Sus scrofa mitochondrial ribosomal protein S31 (MRPS31)

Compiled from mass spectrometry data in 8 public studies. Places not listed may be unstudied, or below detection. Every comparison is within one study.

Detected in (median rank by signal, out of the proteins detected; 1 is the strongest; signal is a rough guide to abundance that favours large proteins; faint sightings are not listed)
• left ventricle: no. 1000 of 5000 (1 study)
• right ventricle: no. 1200 of 5000 (1 study)
• anterior pituitary cells: no. 1500 of 6400 (1 study)
• left atrium: no. 1400 of 5200 (1 study)
• right atrium: no. 1500 of 5200 (1 study)
• heart left ventricle: no. 1600 of 3500 (1 study)
• pancreatic ductal organoids: no. 2700 of 8300 (1 study)
• granulosa cells: no. 2300 of 4300 (1 study)
• liver: no. 3200 of 5600 (1 study)
• cerebral cortex: no. 3200 of 4600 (1 study)
• longissimus dorsi muscle: no. 3400 of 5100 (1 study)

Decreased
• 6 months vs 0 months old, small-body Lijiang pigs, in longissimus dorsi muscle of small-body Lijiang pigs: 2× (n=3)